Title: Ccdc86 – Coiled-coil domain-containing protein 86, Rattus norvegicus [Q5XIB5]

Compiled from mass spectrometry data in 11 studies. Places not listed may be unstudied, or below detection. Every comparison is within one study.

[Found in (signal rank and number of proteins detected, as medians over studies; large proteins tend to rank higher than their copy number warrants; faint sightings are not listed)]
INS-1 cells; rank 940 of 5000 (1 study)
INS-1E cells; rank 2200 of 10000 (1 study)
INS-1 832/13 cells; rank 1500 of 3200 (1 study)
heart primordium; rank 3600 of 7200 (1 study)
cardiomyocytes; rank 2800 of 4000 (1 study)
heart; rank 3800 of 6700 (1 study)
primitive heart tube; rank 4200 of 7100 (1 study)
bone marrow mesenchymal stromal cells; rank 4600 of 7300 (1 study)
neurointermediate lobe of pituitary; rank 5300 of 7800 (1 study)

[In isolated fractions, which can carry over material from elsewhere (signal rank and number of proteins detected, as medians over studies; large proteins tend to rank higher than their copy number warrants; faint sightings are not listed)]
INS-1E cells, nucleus; rank 360 of 9300 (1 study)
L6 myoblasts, membranes; rank 800 of 6200 (1 study)

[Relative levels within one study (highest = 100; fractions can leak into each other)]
fractions of INS-1E cells: nucleus 100, whole 7, membranes 4, cytoplasm 1

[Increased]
colonic epithelial cells isolated from male Wistar Munich rats | bile acid diet (1% w/w, 10 days) vs control diet | 1.4× (n=5)

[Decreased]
membrane-enriched fraction of rat L6 myoblast cell line differentiated into myotubes | 3 days of differentiation vs undifferentiated myoblasts | 1.7× (n=3)
membrane-enriched fraction of rat L6 myoblast cell line differentiated into myotubes | 7-day myotubes vs undifferentiated myoblasts | 1.6× (n=3)

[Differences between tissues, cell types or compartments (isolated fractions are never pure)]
Rattus norvegicus INS-1E cells | cytoplasm vs total lysate | 9.7× lower (n=3)
Rattus norvegicus INS-1E cells | membrane fraction vs total lysate | 2.5× lower (n=3)
Rattus norvegicus INS-1E cells | nucleus vs total lysate | 13× higher (n=3)

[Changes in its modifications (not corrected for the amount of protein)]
S81 phosphorylation (Q5XIB5): differentiated rat L6 myotubes | DNP vs untreated | 1.7× lower (n=4)
S81 phosphorylation (Q5XIB5): differentiated rat L6 myotubes | hyperosmotic stress vs untreated | 2.2× higher (n=3)